## Vacuolar protein sorting-associated protein 37C (VPS37C) in Homo sapiens [A5D8V6]

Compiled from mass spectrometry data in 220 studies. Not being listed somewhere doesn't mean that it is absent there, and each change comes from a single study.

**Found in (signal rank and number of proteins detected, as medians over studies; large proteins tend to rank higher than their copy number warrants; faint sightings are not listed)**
endothelial colony forming cells	#1700 of 8300 (1 study)
VL-17A cells	#2100 of 6100 (1 study)
jejunal mucosa	#2100 of 6400 (1 study)
jejunal enterocytes	#2100 of 6200 (1 study)
iPSC-derived dopaminergic neurons	#2500 of 8800 (1 study)
semen	#1200 of 1800 (1 study)
aortic smooth muscle cells	#2100 of 5300 (1 study)
stratum corneum	#1900 of 3500 (1 study)
intestine	#1700 of 2600 (1 study)
skin fibroblasts	#2800 of 6700 (2 studies, 2700 to 2900)
jejunal enteroids	#2800 of 6700 (1 study)
iPSC-derived macrophages	#3400 of 9100 (1 study)
colorectal tumor	#3200 of 8000 (2 studies, 1500 to 5000)
NCI-H660 cells	#3600 of 9500 (1 study)
pancreatic islets	#3100 of 6900 (1 study)
transplanted colon organoids	#2600 of 4700 (1 study)
QBI-293 cells	#3100 of 7000 (1 study)
glioblastoma	#3500 of 8300 (2 studies, 3500 to 3600)
bronchoalveolar lavage fluid	#2700 of 4600 (1 study)
pancreas	#3100 of 6200 (1 study)
exocrine pancreas	#3200 of 6700 (1 study)
hippocampus	#2500 of 4100 (1 study)
organotypic epidermis	#3200 of 6700 (1 study)
HEK293T cells	#3400 of 7100 (10 studies, middle half 3300 to 3900)
melanoma cells	#3500 of 7400 (1 study)
hESC-derived organoids	#3400 of 7200 (1 study)
stem cell-derived islets	#2800 of 4700 (1 study)
lung adenocarcinoma cells	#3500 of 7100 (2 studies, 3300 to 3600)
choroid plexus organoids	#3300 of 6300 (1 study)
bone marrow mesenchymal stromal cells	#3200 of 5800 (1 study)
cultured adipocytes	#3200 of 6000 (1 study)
BT-474 cells	#3700 of 8000 (2 studies, 3200 to 4300)
skin	#2800 of 4500 (2 studies, 2300 to 3300)
LNCaP cells	#3700 of 7600 (2 studies, 3500 to 3900)
T47D cells	#3200 of 5900 (1 study)
blood neutrophils	#2700 of 4000 (1 study)
colorectal adenoma	#3300 of 6300 (2 studies, 2900 to 3800)
gingival fibroblasts (Homo sapiens with Human alphaherpesvirus 1)	#3100 of 5200 (1 study)
monocyte-derived macrophages	#3300 of 5900 (3 studies, 3200 to 3800)
MCF-7 cells	#3600 of 6900 (9 studies, middle half 2700 to 4600)
K562 cells	#3600 of 7100 (7 studies, 1600 to 4500)
DAOY cells	#3600 of 7000 (1 study)
EA.hy926 cells	#3800 of 7900 (2 studies, 3500 to 4200)
cerebral organoids	#3500 of 6500 (2 studies, 3200 to 3900)
fibroblasts	#3000 of 4700 (3 studies, 2800 to 5300)
THP-1 macrophages	#3300 of 5500 (1 study)
left ventricle	#3500 of 6100 (2 studies, 3300 to 3600)
Jurkat cells	#4000 of 8300 (2 studies, 2200 to 5800)
intestinal organoid monolayers (Homo sapiens with microbial community)	#3600 of 6300 (1 study)
A375 cells	#4100 of 8100 (3 studies, 3200 to 5400)
LPS141 cells	#3700 of 6600 (1 study)
fibroblasts (Homo sapiens with human cytomegalovirus)	#3700 of 6600 (1 study)
MDA-MB-231 cells	#4400 of 9300 (5 studies, 3500 to 5900)
iPSC-derived cardiomyocyte differentiation culture	#3000 of 4400 (1 study)
colon goblet cells	#3800 of 6800 (1 study)
substantia nigra	#3300 of 5000 (2 studies, 3100 to 3400)
synovial fibroblasts	#3600 of 6000 (1 study)
U2OS cells	#4300 of 8000 (5 studies, 4100 to 6100)
IMR-90 cells	#4100 of 7500 (1 study)
luminal progenitor cells	#3700 of 5800 (1 study)
medulloblastoma	#4400 of 8200 (1 study)
right atrium	#3500 of 5300 (1 study)
prostate cancer cells	#4800 of 9600 (1 study)
medulloblastoma tumor	#4400 of 8300 (1 study)
THP-1 cells	#3700 of 5900 (1 study)
left atrium	#3500 of 5300 (1 study)
iPSC-derived midbrain progenitor cells	#4000 of 6700 (1 study)
colon cancer cells	#3800 of 6100 (1 study)
HEK293 cells	#4500 of 8200 (5 studies, 970 to 5400)
SK-N-BE(2) cells	#4300 of 7600 (1 study)
cardiac endothelial cells	#4600 of 8400 (1 study)
lung endothelial cells	#4600 of 8500 (1 study)
PC-3 cells	#4400 of 7500 (4 studies, 3500 to 5100)
temporal cortex	#3700 of 5300 (1 study)
cerebral cortex	#3700 of 5500 (1 study)
HAP1 cells	#4700 of 8500 (2 studies)
induced pluripotent stem cells	#5000 of 9600 (3 studies, 4900 to 6300)
anterior lens capsule	#3800 of 5500 (1 study)
prostate cancer organoids	#4300 of 7100 (1 study)
kidney endothelial cells	#4700 of 8500 (1 study)
A549 cells	#4600 of 8000 (8 studies, middle half 3600 to 5200)
NB1 cells	#4700 of 8300 (2 studies, 4600 to 4700)
MV4-11 cells	#4600 of 8100 (2 studies, 3800 to 5400)
SH-SY5Y cells	#4500 of 7500 (5 studies, 4100 to 6000)
skin organoid epidermis	#4300 of 7100 (1 study)
HT-29 cells	#4800 of 8600 (2 studies, 3600 to 6000)
colon organoids	#4500 of 7500 (1 study)
cancer cell lines	#4500 of 7300 (1 study)
liver endothelial cells	#4800 of 8400 (1 study)
aortic endothelial cells	#4900 of 8600 (1 study)
iPSC-derived microglia	#4200 of 6500 (1 study)
DLD-1 cells	#5100 of 9300 (2 studies)
Huh7 cells	#4800 of 8200 (5 studies, 3500 to 5600)
GAMG cells	#4300 of 6600 (1 study)
brain	#4300 of 6300 (1 study)
Flp-In 293 cells	#4700 of 7700 (1 study)
iPSC-derived cardiomyocytes	#4200 of 6200 (3 studies, 2400 to 5400)
MEL202 R625G-DEG cells	#4800 of 7900 (1 study)
PANC-1 cells	#4600 of 7200 (2 studies, 4400 to 4700)
MelJuSo cells	#4400 of 6700 (1 study)
peripheral blood mononuclear cells	#4400 of 6600 (1 study)
blood outgrowth endothelial cells	#5000 of 8300 (1 study)
HaCaT cells	#5200 of 9000 (2 studies, 4800 to 5600)
SW1463 cells	#5100 of 8600 (1 study)
HCT116 cells	#4700 of 7300 (4 studies, 3400 to 5700)
brain endothelial cells	#5100 of 8500 (1 study)
HFFF-TERT fibroblasts (Homo sapiens with Human betaherpesvirus 5)	#4900 of 7800 (1 study)
induced neurons	#4900 of 7800 (2 studies, 3100 to 6700)
HMC3 cells	#5000 of 8100 (2 studies)
head and neck squamous cell carcinoma tumor	#5300 of 9200 (1 study)
A2780 cells	#4900 of 7600 (2 studies, 4800 to 5000)
TT cells	#5100 of 8100 (1 study)
renal proximal tubular epithelial cells	#5000 of 7500 (1 study)
cholangiocytes	#5000 of 7500 (1 study)
ovarian tumor	#5400 of 8900 (1 study)
HFFF-TERT fibroblasts	#4800 of 7000 (1 study)
urothelial cells	#5000 of 7500 (1 study)
urothelial cells (Homo sapiens with BK polyomavirus)	#5000 of 7500 (1 study)
LP-1 cells	#5300 of 8100 (1 study)
HFFF-TERT fibroblasts (Homo sapiens with Vaccinia virus)	#5000 of 7200 (1 study)
HUVEC	#5500 of 8900 (2 studies, 4600 to 6400)
renal proximal tubular epithelial cells (Homo sapiens with BK polyomavirus)	#5100 of 7500 (1 study)
HepG2 cells	#5300 of 8200 (5 studies, 4400 to 5400)
prefrontal cortex	#5400 of 8500 (1 study)
mammary xenograft tumor (Homo sapiens with Mus musculus)	#5400 of 8100 (1 study)
A549 cells (Homo sapiens with Influenza A virus)	#5600 of 8800 (2 studies)
RC-K8 cells	#5300 of 7800 (1 study)
MIA PaCa-2 cells	#5700 of 8600 (1 study)
HEK293 Flp-In cells	#5700 of 8400 (1 study)
1321N1 cells	#6600 of 11000 (1 study)
foreskin fibroblasts	#6000 of 8800 (1 study)
embryonic stem cells	#6100 of 9200 (2 studies, 6000 to 6300)
embryoid bodies	#6500 of 9500 (1 study)
Merkel cell carcinoma xenograft tumor (Homo sapiens with Mus musculus)	#6900 of 11000 (1 study)

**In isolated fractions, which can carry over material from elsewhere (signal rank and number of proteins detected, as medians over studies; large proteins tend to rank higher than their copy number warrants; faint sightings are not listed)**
seminal plasma, extracellular vesicles	#47 of 720 (1 study)
OMM2.5 cells, extracellular vesicles	#150 of 1600 (1 study)
HUVEC, extracellular vesicles (Homo sapiens with Zika virus)	#150 of 660 (1 study)
LAPC-4 cells, extracellular vesicles	#440 of 5600 (1 study)
MCF10A cells, extracellular vesicles	#240 of 1000 (1 study)
ARPE-19 cells, extracellular vesicles	#320 of 1700 (1 study)
HEK293T cells, extracellular vesicles	#430 of 2100 (3 studies, 410 to 680)
urine, extracellular vesicles	#400 of 1500 (1 study)
A549 cells, late endosomes (Homo sapiens with Influenza A virus)	#1200 of 7200 (1 study)
amniotic fluid, extracellular vesicles	#900 of 4100 (2 studies, 500 to 1300)
NB-EBC1 cells, plasma membrane	#1200 of 5000 (1 study)

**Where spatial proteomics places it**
cytosol (UniProt gives late endosome membrane)	U2OS cells, iNeurons
cytosol, including cytoskeleton (UniProt gives late endosome membrane)	HCC827 cells
plasma membrane (UniProt gives late endosome membrane)	HEK293 cells

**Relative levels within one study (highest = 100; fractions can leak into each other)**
MCF7 cells 100, SK-BR-3 cells 79, LCC2 cells 71, HCC1187 cells 59, down to HCC1569 cells 33
T47D cells 100, MCF7 cells 81, CAL-51 cells 44, MDA-MB-157 cells 41, down to HCC38 cells 26
COG-LL-356h cells 100, KOPN-8 cells 91, CCRF-SB cells 87, SEM cells 87, down to DND-41 cells 29
MCF7 cells extracellular vesicles 100, MDA-MB-453 cells extracellular vesicles 21, ZR-75 cells extracellular vesicles 19, MDA-MB-231 cells extracellular vesicles 13
white adipose tissue 100, stromal vascular fraction 51, adipocytes 41
SNU-182 cells 100, Hep3B cells 69, Huh7 cells 67, SNU-387 cells 65, down to PLC/PRF/5 cells 15
SNU-182 cells 100, Hep3B cells 69, Huh7 cells 68, SNU-387 cells 64, down to PLC/PRF/5 cells 15
fractions of MDA-MB-231 cells: small extracellular vesicles 100, large extracellular vesicles 12, blebbisomes 10, motile vesicles 7

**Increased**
NS1 G184R vs NS1 G184 virus (dsRNA-binding mutant, F103/M106 background), in human A549 cells: 2.2× (n=6)
1% O2 vs 20% O2 for 7 days, in primary human coronary artery endothelial cells cultured for 7 days: 1.5× (n=5)
embryoid body differentiation vs undifferentiated stem cells, in embryoid bodies differentiated from human HS980 embryonic stem cells vs human HS980 embryonic stem cells: 1.3× (n=3)
5 µM FRB44 vs untreated, in patient-derived GNS166 glioma stem cells cultured as adherent neural stem cell cultures: 2× (n=4)
gefitinib-resistant HCC827/GR vs parental HCC827, in human HCC827 lung adenocarcinoma cells: 2.5× (n=3)
MERS-CoV infection (24 h) vs mock, in human Huh7 hepatoma cells: 1.4× (n=3)
day 2 vs day 0 of neuronal differentiation, in H9 human embryonic stem cells differentiating into induced neurons by NGN2 induction: 1.4× (n=2)
day 4 vs day 0 of neuronal differentiation, in H9 human embryonic stem cells differentiating into induced neurons by NGN2 induction: 1.6× (n=2)
day 6 vs day 0 of neuronal differentiation, in H9 human embryonic stem cells differentiating into induced neurons by NGN2 induction: 2× (n=2)
day 8 vs day 0 of neuronal differentiation, in H9 human embryonic stem cells differentiating into induced neurons by NGN2 induction: 1.5× (n=2); this study has 2 more such comparisons
day 60 vs day 5 of maturation, cTnC D65A mutant, in human iPSC-derived cardiomyocytes: 2.1× (n=3)
MYLIP knockdown vs non-targeting control, in lysosomes isolated by Lyso-IP from human K562 CRISPRi cells (total lysosomal extract): 2.4× (n=3)
ATP6V1E1 knockdown vs non-targeting control, in lysosomes isolated by Lyso-IP from human K562 CRISPRi cells (total lysosomal extract): 1.7× (n=3)
differentiation day 4 (96 h) vs proliferating myoblasts (day -1), in immortalized human KM155C25 skeletal muscle satellite cells: 1.3× (n=3)
MALAT1 knockdown vs negative control, in human LM3 hepatocellular carcinoma cells: quantified only in MALAT1 knockdown (n=3)
long-term estrogen-deprived (LTED) cells in their own estrogen-free medium vs parental cells in normal medium, in human MCF7 breast cancer cells: 1.9× (n=3)
day 10 vs day 1 of differentiation, with IGF1, in primary human myotubes differentiated in culture from skeletal muscle myoblasts in serum-free medium: 2.3× (n=4)
differentiated vs undifferentiated, wild type, in human SH-SY5Y neuroblastoma cells: 1.7× (n=3)
heterozygous USP7 knockout vs wild type, differentiated, in human SH-SY5Y neuroblastoma cells: 1.7× (n=3)
retinoic acid then retinoic acid plus TPA in 10% FBS for 6 days vs undifferentiated, in human SH-SY5Y neuroblastoma cells: 2× (n=3)
retinoic acid then retinoic acid plus TPA in 3% FBS for 6 days vs undifferentiated, in human SH-SY5Y neuroblastoma cells: 2× (n=3)

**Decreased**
CR-1-31-B (10 nM, 36 h) vs DMSO, in human A375 melanoma cells: 1.6× (n=4)
prototypic OROV BeAn infection vs mock, in brain organoids derived from human induced pluripotent stem cells: 1.9× (n=3)
ancestral SARS-CoV-2 (7 days) vs UV-inactivated ancestral virus, in human Calu-3 lung adenocarcinoma cells: 1.7× (n=3)
ancestral SARS-CoV-2 (7 days) vs not infected, in human Calu-3 lung adenocarcinoma cells: 1.6× (n=3)
alpha variant SARS-CoV-2 (7 days) vs not infected, in human Calu-3 lung adenocarcinoma cells: 2.2× (n=3)
invasive carcinoma vs FOXJ1-negative epithelium, in laser-microdissected epithelial cells from human fallopian tube lesions and high-grade serous carcinoma: 1.7× (n=6)
FOXRED1 knockout vs wild type, in human HEK293T cells: 1.7× (n=3)
MG132 vs DMSO in cysteine-free medium, in human HEK293T cells: 1.8× (n=4)
acetaminophen vs DMSO vehicle, in human HepG2 hepatoma cells: 2× (n=3)
narciclasine (24 h) vs DMSO, in human HMC3 microglial cells: 2.9× (n=3)
lesional vs non-lesional skin of psoriasis patients, in laser-microdissected inner epidermis (excluding stratum corneum) of human skin biopsies: 1.6× (n=8)
lesional psoriasis skin vs healthy control skin, in laser-microdissected inner epidermis (excluding stratum corneum) of human skin biopsies: 1.6× (n=8)
JC polyomavirus infection (day 21) vs mock infection, in small extracellular vesicles from the supernatant of human iPSC-derived astrocytes: 2.3× (n=4)
JC polyomavirus infection (day 28) vs mock infection, in small extracellular vesicles from the supernatant of human iPSC-derived astrocytes: 2.5× (n=4)
day 7 of differentiation vs day 0 iPSCs, in human Ff-I01 iPSCs differentiated into hepatocyte-like cells in 2D culture: 1.7× (n=3)
5 uM brequinar (7 days) vs DMSO, in human PaTu-8902 pancreatic cancer cells: 1.3× (n=3)
MPP8 knockout vs non-targeting control, in human SK-N-BE2 neuroblastoma cells expressing Cas9: quantified only in NTC control (n=3)

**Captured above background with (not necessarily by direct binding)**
GRA35-HA pull-down vs untagged control pull-down, in anti-HA pull-downs from human foreskin fibroblasts infected with Toxoplasma gondii: quantified only in GRA35-HA (n=4)
FLAG-GABARAPL1 pull-down vs control, in anti-FLAG pull-downs from human HEK293T cells: quantified only in GABARAPL1 WT (n=2)
late endosome/lysosome APEX2 (LAMTOR1) vs cytosolic APEX2 (NES), in streptavidin pull-downs of APEX2-biotinylated proteins from human HEK293T cells: 2.2× (n=3)
wild-type TTP-APEX2 pull-down vs GFP-APEX2 control, in streptavidin pull-downs of APEX2-labelled proteins from doxycycline-induced human HEK293T cells expressing APEX2 fusion constructs: 3× (n=3)
G3BP1-APEX vs NES-APEX pull-down, both with QUMA-1 and arsenate stress, in streptavidin pull-downs of APEX-biotinylated proteins from tetracycline-induced human U2OS cells under sodium arsenate stress: 2.2× (n=4)

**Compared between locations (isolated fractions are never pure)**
late vs early endosomes, infected without amphotericin B, in Homo sapiens A549 cells: 3.1× higher (n=3)
P2 subpopulation vs unfractionated bulk sEVs, in Homo sapiens cardiac progenitor cells extracellular vesicles: 4× higher (n=4)
P1 vs P2 subpopulation, in small extracellular vesicles from human cardiac progenitor cell cultures, SEC-separated: 3.6× lower (n=4)
HepG2 cells vs PH5CH hepatocytes, in Homo sapiens: 3.1× lower (n=3)
MDA-MB-231 exosomes vs MCF7 exosomes, in Homo sapiens extracellular vesicles: 7.9× lower (n=4)
MoVes vs small EVs, in extracellular vesicles from human MDA-MB-231 breast cancer cells: 13× lower (n=3)
MDA-MB-453 exosomes vs MCF7 exosomes, in Homo sapiens extracellular vesicles: 3.8× lower (n=4)
whole adipose tissue vs stromal vascular fraction, in Homo sapiens: 1.8× higher (n=7)
ZR-75 exosomes vs MCF7 exosomes, in Homo sapiens extracellular vesicles: 5.2× lower (n=4)

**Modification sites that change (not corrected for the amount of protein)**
K85 acetylation (A5D8V6): HDAC3 knockout with catalytically inactive HDAC3 vs wild type, in human HAP1 cells: 2.8× lower (n=3)
S29 phosphorylation (A5D8V6): CRP-XL (10 µg/ml, 5 min) vs resting, in washed blood platelets from healthy adult volunteers: 1.4× higher (n=5)